## ASK10 SKP1-like protein 10, Arabidopsis thaliana [Q9LSX8]

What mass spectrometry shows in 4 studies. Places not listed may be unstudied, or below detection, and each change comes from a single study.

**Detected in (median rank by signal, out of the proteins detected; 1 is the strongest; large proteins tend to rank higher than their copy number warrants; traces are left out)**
- root: no. 2000 of 6400 (2 studies, 1300 to 2700)
- whole plant: no. 5600 of 8400 (2 studies, 4200 to 6900)

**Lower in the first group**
- nitrogen starvation vs control with nitrogen — Arabidopsis thaliana Col-0 plants — 1.9-fold (n=4)
- nitrogen starvation vs control with nitrogen, in atg5 knockout — Arabidopsis thaliana plants — 12-fold (n=4)
- nitrogen starvation vs control with nitrogen, in atg7 knockout — Arabidopsis thaliana plants — 5.3-fold (n=4)
- nitrogen starvation vs control with nitrogen, in atg8 nine-gene mutant — Arabidopsis thaliana plants — 2.1-fold (n=4)